**Streptococcus pneumoniae serine protease (SP_0641) [sp_0641]**

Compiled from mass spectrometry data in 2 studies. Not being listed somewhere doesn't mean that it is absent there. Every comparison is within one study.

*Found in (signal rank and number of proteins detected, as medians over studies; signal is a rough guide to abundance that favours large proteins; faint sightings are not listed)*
cultured cells | rank 250 of 1100 (2 studies, 43 to 460)

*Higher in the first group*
Streptococcus pneumoniae strain BHN100 cultured to exponential phase; in vivo-mimicking metal medium (IVM-CDM) vs standard CDM: 10-fold (n=3)
Streptococcus pneumoniae strain BHN418 cultured to exponential phase; in vivo-mimicking metal medium (IVM-CDM) vs standard CDM: 8.8-fold (n=3)